## Small ribosomal subunit protein uS9 (rpsI) in Bordetella pertussis

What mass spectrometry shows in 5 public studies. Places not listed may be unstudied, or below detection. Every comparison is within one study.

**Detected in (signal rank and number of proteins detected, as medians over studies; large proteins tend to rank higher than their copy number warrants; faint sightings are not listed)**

- cultured cells  #210 of 1500 (4 studies, 71 to 500)

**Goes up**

- Bordetella pertussis Tohama I cultured in Steiner-Scholte medium; hfq deletion vs wild type, both in iron-depleted medium: 2x (n=4)
- Bordetella pertussis Tohama I cultured in Steiner-Scholte medium; iron-depleted vs iron-replete medium, hfq mutant: 1.9x (n=4)

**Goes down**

- Bordetella pertussis Tohama I bacterial cells grown in Stainer-Scholte medium; JN1 rplN 5'-UTR mutant vs wild type: 2.1x (n=3)
- Bordetella pertussis Tohama I cells from batch bioreactor cultures in chemically defined Stainer-Scholte-derived medium; 18 h 45 min vs 12 h of batch culture: 1.6x (n=3)